**Proteins in a mitochondria-enriched fraction of human HepG2 hepatoma cells [1-139 of 1672]**

HepG2, a human hepatocellular carcinoma line that keeps many liver functions, was fractionated to enrich mitochondria. The enriched proteins were resolved on a one-dimensional gel, and the excised bands were digested with trypsin for mass spectrometry. The work aimed to find mitochondrial 'missing proteins', which have no solid mass-spectrometry evidence yet.

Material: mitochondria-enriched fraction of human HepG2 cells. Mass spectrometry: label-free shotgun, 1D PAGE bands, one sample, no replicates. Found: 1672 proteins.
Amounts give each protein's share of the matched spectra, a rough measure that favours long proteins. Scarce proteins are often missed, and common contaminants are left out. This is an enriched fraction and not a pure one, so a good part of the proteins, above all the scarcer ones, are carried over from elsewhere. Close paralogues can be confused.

| rank | gene | accession | protein | amount (ppm) | known location |
| --- | --- | --- | --- | --- | --- |
| 1 | HSPD1 | P10809 | 60 kDa heat shock protein, mitochondrial | 27000 | mitochondrion |
| 2 | LRPPRC | P42704 | Leucine-rich PPR motif-containing protein, mitochondrial | 13000 | mitochondrion and nucleus |
| 3 | DYNC1H1 | Q14204 | Cytoplasmic dynein 1 heavy chain 1 | 11000 | cytoplasm and cytoskeleton |
| 4 | HSPA5 | P11021 | Endoplasmic reticulum chaperone BiP | 9100 | endoplasmic reticulum and melanosome |
| 5 | HSPA9 | P38646 | Stress-70 protein, mitochondrial | 8200 | mitochondrion and nucleus |
| 6 | ATP5F1B | P06576 | ATP synthase F(1) complex subunit beta, mitochondrial | 8100 | mitochondrion |
| 7 | SPTBN1 | Q01082 | Spectrin beta chain, non-erythrocytic 1 | 7500 | cytoplasm and cytoskeleton |
| 8 | GCN1 | Q92616 | Stalled ribosome sensor GCN1 | 7200 | cytoplasm |
| 9 | IGF2R | P11717 | Cation-independent mannose-6-phosphate receptor | 7200 | Golgi and endosome membrane |
| 10 | LONP1 | P36776 | Lon protease homolog, mitochondrial | 6700 | mitochondrion |
| 11 | HSP90B1 | P14625 | Endoplasmin | 6400 | endoplasmic reticulum and sarcoplasmic reticulum lumen |
| 12 | RPN2 | P04844 | Dolichyl-diphosphooligosaccharide--protein glycosyltransferase subunit 2 | 6300 | endoplasmic reticulum |
| 13 | ANXA5 | P08758 | Annexin A5 | 5900 |  |
| 14 | SLC25A5 | P05141 | ADP/ATP translocase 2 | 5500 | mitochondrion and membrane |
| 15 | CLTC | Q00610 | Clathrin heavy chain 1 | 5400 | cytoplasmic vesicle membrane and membrane |
| 16 | HADHA | P40939 | Trifunctional enzyme subunit alpha, mitochondrial | 5400 | mitochondrion |
| 17 | EEF1A1 | P68104 | Elongation factor 1-alpha 1 | 5300 | cytoplasm and nucleus |
| 18 | FASN | P49327 | Fatty acid synthase | 5300 | cytoplasm and melanosome |
| 19 | UGGT1 | Q9NYU2 | UDP-glucose:glycoprotein glucosyltransferase 1 | 5200 | endoplasmic reticulum |
| 20 | P4HB | P07237 | Protein disulfide-isomerase | 5100 | endoplasmic reticulum and melanosome |
| 21 | CANX | P27824 | Calnexin | 5100 | endoplasmic reticulum and mitochondrion |
| 22 | EEF2 | P13639 | Elongation factor 2 | 4700 | cytoplasm and nucleus |
| 23 | HYOU1 | Q9Y4L1 | Hypoxia up-regulated protein 1 | 4700 | endoplasmic reticulum |
| 24 | LAMP1 | P11279 | Lysosome-associated membrane glycoprotein 1 | 4600 | lysosome and endosome membrane |
| 25 | PC | P11498 | Pyruvate carboxylase, mitochondrial | 4400 | mitochondrion |
| 26 | RPN1 | P04843 | Dolichyl-diphosphooligosaccharide--protein glycosyltransferase subunit 1 | 4200 | endoplasmic reticulum and melanosome |
| 27 | TUBA1B | P68363 | Tubulin alpha-1B chain | 4100 | cytoplasm and cytoskeleton |
| 28 | ANPEP | P15144 | Aminopeptidase N | 4100 | cell membrane |
| 29 | SLC1A5 | Q15758 | Neutral amino acid transporter B(0) | 4000 | cell membrane and melanosome |
| 30 | PDIA6 | Q15084 | Protein disulfide-isomerase A6 | 3900 | endoplasmic reticulum and cell membrane |
| 31 | SLC25A13 | Q9UJS0 | Electrogenic aspartate/glutamate antiporter SLC25A13, mitochondrial | 3900 | mitochondrion |
| 32 | ESYT1 | Q9BSJ8 | Extended synaptotagmin-1 | 3800 | endoplasmic reticulum and cell membrane |
| 33 | ANXA2 | P07355 | Annexin A2 | 3800 | secreted and extracellular space |
| 34 | PHB1 | P35232 | Prohibitin 1 | 3800 | mitochondrion and nucleus |
| 35 | ALCAM | Q13740 | CD166 antigen | 3800 | cell membrane and cell projection |
| 36 | NOMO2 | Q5JPE7 | BOS complex subunit NOMO2 | 3700 | endoplasmic reticulum |
| 37 | PROM1 | O43490 | Prominin-1 | 3600 | apical cell membrane and cell projection |
| 38 | CTNNA1 | P35221 | Catenin alpha-1 | 3600 | cytoplasm and cytoskeleton |
| 39 | ATP2A2 | P16615 | Sarcoplasmic/endoplasmic reticulum calcium ATPase 2 | 3500 | endoplasmic reticulum and sarcoplasmic reticulum membrane |
| 40 | EPCAM | P16422 | Epithelial cell adhesion molecule | 3400 | lateral cell membrane and cell junction |
| 41 | C1QBP | Q07021 | Complement component 1 Q subcomponent-binding protein, mitochondrial | 3400 | mitochondrion and nucleus |
| 42 | LAMA5 | O15230 | Laminin subunit alpha-5 | 3400 | secreted and extracellular space |
| 43 | TUBB | P07437 | Tubulin beta chain | 3300 | cytoplasm and cytoskeleton |
| 44 | PDIA3 | P30101 | Protein disulfide-isomerase A3 | 3200 | endoplasmic reticulum and melanosome |
| 45 | ETFA | P13804 | Electron transfer flavoprotein subunit alpha, mitochondrial | 3200 | mitochondrion |
| 46 | ATP1A1 | P05023 | Sodium/potassium-transporting ATPase subunit alpha-1 | 3100 | cell membrane and basolateral cell membrane |
| 47 | ACTB/ACTG1 | P60709 | Actin, cytoplasmic 1 | 3100 | cytoplasm and cytoskeleton |
| 48 | MDH2 | P40926 | Malate dehydrogenase, mitochondrial | 3100 | mitochondrion |
| 49 | TFRC | P02786 | Transferrin receptor protein 1 | 3100 | cell membrane and melanosome |
| 50 | UQCRC1 | P31930 | Cytochrome b-c1 complex subunit 1, mitochondrial | 3000 | mitochondrion |
| 51 | DPP4 | P27487 | Dipeptidyl peptidase 4 | 3000 | secreted and cell membrane |
| 52 | CAT | P04040 | Catalase | 3000 | peroxisome |
| 53 | CTSD | P07339 | Cathepsin D | 3000 | lysosome and melanosome |
| 54 | GANAB | Q14697 | Neutral alpha-glucosidase AB | 2900 | endoplasmic reticulum and Golgi |
| 55 | GAPDH | P04406 | Glyceraldehyde-3-phosphate dehydrogenase | 2900 | cytoplasm and cytosol |
| 56 | TUFM | P49411 | Elongation factor Tu, mitochondrial | 2800 | mitochondrion |
| 57 | IMMT | Q16891 | MICOS complex subunit MIC60 | 2800 | mitochondrion |
| 58 | ACO2 | Q99798 | Aconitate hydratase, mitochondrial | 2800 | mitochondrion |
| 59 | ANXA4 | P09525 | Annexin A4 | 2800 | zymogen granule membrane |
| 60 | SLC3A2 | P08195 | Amino acid transporter heavy chain SLC3A2 | 2800 | apical cell membrane and cell membrane |
| 61 | ATP5F1A | P25705 | ATP synthase F(1) complex subunit alpha, mitochondrial | 2800 | mitochondrion and cell membrane |
| 62 | VCP | P55072 | Transitional endoplasmic reticulum ATPase | 2700 | cytoplasm and cytosol |
| 63 | FH | P07954 | Fumarate hydratase, mitochondrial | 2700 | mitochondrion and cytoplasm |
| 64 | AHNAK | Q09666 | Neuroblast differentiation-associated protein AHNAK | 2700 | nucleus |
| 65 | ACSL3 | O95573 | Fatty acid CoA ligase Acsl3 | 2500 | mitochondrion and peroxisome |
| 66 | IDH2 | P48735 | Isocitrate dehydrogenase [NADP], mitochondrial | 2500 | mitochondrion |
| 67 | LRP1 | Q07954 | Prolow-density lipoprotein receptor-related protein 1 | 2500 | cell membrane and membrane |
| 68 | PLXNB2 | O15031 | Plexin-B2 | 2500 | cell membrane |
| 69 | RNF213 | Q63HN8 | E3 ubiquitin-protein ligase RNF213 | 2500 | cytoplasm and cytosol |
| 70 | DDOST | P39656 | Dolichyl-diphosphooligosaccharide--protein glycosyltransferase 48 kDa subunit | 2500 | endoplasmic reticulum |
| 71 | OGDH | Q02218 | 2-oxoglutarate dehydrogenase complex component E1 | 2500 | mitochondrion and nucleus |
| 72 | PDIA4 | P13667 | Protein disulfide-isomerase A4 | 2500 | endoplasmic reticulum and melanosome |
| 73 | ALDH4A1 | P30038 | Delta-1-pyrroline-5-carboxylate dehydrogenase, mitochondrial | 2500 | mitochondrion |
| 74 | PHB2 | Q99623 | Prohibitin-2 | 2400 | mitochondrion and cytoplasm |
| 75 | DNAJC13 | O75165 | DnaJ homolog subfamily C member 13 | 2400 | early endosome and early endosome membrane |
| 76 | HSD17B4 | P51659 | Peroxisomal multifunctional enzyme type 2 | 2400 | peroxisome |
| 77 | SND1 | Q7KZF4 | Staphylococcal nuclease domain-containing protein 1 | 2400 | cytoplasm and nucleus |
| 78 | LAMP2 | P13473 | Lysosome-associated membrane glycoprotein 2 | 2300 | lysosome and endosome membrane |
| 79 | NDUFS1 | P28331 | NADH-ubiquinone oxidoreductase 75 kDa subunit, mitochondrial | 2300 | mitochondrion |
| 80 | ALDH18A1 | P54886 | Delta-1-pyrroline-5-carboxylate synthase | 2300 | mitochondrion |
| 81 | CPD | O75976 | Carboxypeptidase D | 2200 | cell membrane |
| 82 | KTN1 | Q86UP2 | Kinectin | 2200 | endoplasmic reticulum |
| 83 | SERPINH1 | P50454 | Serpin H1 | 2200 | endoplasmic reticulum |
| 84 | ATP2B1 | P20020 | Plasma membrane calcium-transporting ATPase 1 | 2200 | cell membrane and basolateral cell membrane |
| 85 | HSPG2 | P98160 | Basement membrane-specific heparan sulfate proteoglycan core protein | 2100 | secreted and extracellular space |
| 86 | STOML2 | Q9UJZ1 | Stomatin-like protein 2, mitochondrial | 2100 | cell membrane and mitochondrion |
| 87 | VPS13C | Q709C8 | Intermembrane lipid transfer protein VPS13C | 2100 | mitochondrion and lipid droplet |
| 88 | POR | P16435 | NADPH--cytochrome P450 reductase | 2100 | endoplasmic reticulum |
| 89 | COPG1 | Q9Y678 | Coatomer subunit gamma-1 | 2100 | cytoplasm and Golgi |
| 90 | HDLBP | Q00341 | Vigilin | 2000 | cytoplasm and nucleus |
| 91 | IARS2 | Q9NSE4 | Isoleucine--tRNA ligase, mitochondrial | 2000 | mitochondrion |
| 92 | MIA3 | Q5JRA6 | Transport and Golgi organization protein 1 homolog | 2000 | endoplasmic reticulum |
| 93 | NCSTN | Q92542 | Nicastrin | 2000 | membrane and cytoplasmic vesicle membrane |
| 94 | GLDC | P23378 | Glycine dehydrogenase (decarboxylating), mitochondrial | 2000 | mitochondrion |
| 95 | CTNND1 | O60716 | Catenin delta-1 | 2000 | cell junction and adherens junction |
| 96 | LAMB1 | P07942 | Laminin subunit beta-1 | 2000 | secreted and extracellular space |
| 97 | MYH10 | P35580 | Myosin-10 | 1900 | cell projection and lamellipodium |
| 98 | AIFM1 | O95831 | Apoptosis-inducing factor 1, mitochondrial | 1900 | mitochondrion and cytoplasm |
| 99 | CPS1 | P31327 | Carbamoyl-phosphate synthase [ammonia], mitochondrial | 1900 | mitochondrion and nucleus |
| 100 | ITGAV | P06756 | Integrin alpha-V | 1900 | cell membrane and cell junction |
| 101 | FLOT2 | Q14254 | Flotillin-2 | 1900 | cell membrane and membrane |
| 102 | ITPR3 | Q14573 | Inositol 1,4,5-trisphosphate-gated calcium channel ITPR3 | 1900 | endoplasmic reticulum and cytoplasmic vesicle |
| 103 | HNRNPK | P61978 | Heterogeneous nuclear ribonucleoprotein K | 1800 | cytoplasm and nucleus |
| 104 | HSD17B10 | Q99714 | 3-hydroxyacyl-CoA dehydrogenase type-2 | 1800 | mitochondrion |
| 105 | GPD2 | P43304 | Glycerol-3-phosphate dehydrogenase, mitochondrial | 1800 | mitochondrion |
| 106 | XRCC5 | P13010 | X-ray repair cross-complementing protein 5 | 1800 | nucleus and nucleolus |
| 107 | ACADVL | P49748 | Very long-chain specific acyl-CoA dehydrogenase, mitochondrial | 1800 | mitochondrion |
| 108 | CKAP4 | Q07065 | Cytoskeleton-associated protein 4 | 1800 | endoplasmic reticulum and cell membrane |
| 109 | CKAP5 | Q14008 | Cytoskeleton-associated protein 5 | 1800 | cytoplasm and cytoskeleton |
| 110 | COMT | P21964 | Catechol O-methyltransferase | 1700 | cytoplasm and cell membrane |
| 111 | NCL | P19338 | Nucleolin | 1700 | nucleus and nucleolus |
| 112 | LETM1 | O95202 | Mitochondrial proton/calcium exchanger protein | 1700 | mitochondrion |
| 113 | TRAP1 | Q12931 | Heat shock protein 75 kDa, mitochondrial | 1700 | mitochondrion |
| 114 | TLN1 | Q9Y490 | Talin-1 | 1700 | cell projection and ruffle membrane |
| 115 | THBS1 | P07996 | Thrombospondin-1 | 1700 | secreted and cell surface |
| 116 | ABAT | P80404 | 4-aminobutyrate aminotransferase, mitochondrial | 1700 | mitochondrion |
| 117 | MOGS | Q13724 | Mannosyl-oligosaccharide glucosidase | 1700 | endoplasmic reticulum |
| 118 | IGF2BP3 | O00425 | Insulin-like growth factor 2 mRNA-binding protein 3 | 1700 | nucleus and cytoplasm |
| 119 | ECHS1 | P30084 | Enoyl-CoA hydratase, mitochondrial | 1600 | mitochondrion |
| 120 | AGPS | O00116 | Alkyldihydroxyacetonephosphate synthase, peroxisomal | 1600 | peroxisome |
| 121 | LAMC1 | P11047 | Laminin subunit gamma-1 | 1600 | secreted and extracellular space |
| 122 | ITGB1 | P05556 | Integrin beta-1 | 1600 | cell membrane and cell projection |
| 123 | GARS1 | P41250 | Glycine--tRNA ligase | 1600 | cytoplasm and cell projection |
| 124 | EMC1 | Q8N766 | ER membrane protein complex subunit 1 | 1600 | endoplasmic reticulum |
| 125 | GLG1 | Q92896 | Golgi apparatus protein 1 | 1600 | Golgi and cytoplasm |
| 126 | NUP210 | Q8TEM1 | Nuclear pore membrane glycoprotein 210 | 1600 | nucleus and nuclear pore complex |
| 127 | EGFR | P00533 | Epidermal growth factor receptor | 1500 | cell membrane and endoplasmic reticulum |
| 128 | LRRC59 | Q96AG4 | Leucine-rich repeat-containing protein 59 | 1500 | microsome membrane and endoplasmic reticulum |
| 129 | CTNNB1 | P35222 | Catenin beta-1 | 1500 | cytoplasm and nucleus |
| 130 | XRCC6 | P12956 | X-ray repair cross-complementing protein 6 | 1500 | nucleus and chromosome |
| 131 | UTRN | P46939 | Utrophin | 1500 | postsynaptic cell membrane and cytoplasm |
| 132 | HSPA8 | P11142 | Heat shock cognate 71 kDa protein | 1500 | cytoplasm and melanosome |
| 133 | NNT | Q13423 | NAD(P) transhydrogenase, mitochondrial | 1500 | mitochondrion |
| 134 | TM9SF2 | Q99805 | Transmembrane 9 superfamily member 2 | 1500 | endosome membrane and Golgi |
| 135 | NAGLU | P54802 | Alpha-N-acetylglucosaminidase | 1500 | lysosome |
| 136 | DSP | P15924 | Desmoplakin | 1400 | cell junction and desmosome |
| 137 | ENO1 | P06733 | Alpha-enolase | 1400 | cytoplasm and cell membrane |
| 138 | ACSL4 | O60488 | Long-chain-fatty-acid--CoA ligase 4 | 1400 | mitochondrion and peroxisome |
| 139 | UQCRC2 | P22695 | Cytochrome b-c1 complex subunit 2, mitochondrial | 1400 | mitochondrion |

Mitochondrial proteins such as HSPD1, LRPPRC, HSPA9, ATP5F1B and LONP1 rank high. However, this fraction carries much endoplasmic reticulum (HSPA5, HSP90B1, CANX, P4HB, RPN1/RPN2) and plasma membrane material (ANPEP, EPCAM, TFRC, ATP1A1), so it should be read as a crude mitochondrial preparation. Large proteins such as the dynein heavy chain collect many spectra, which pushes them up the ranking.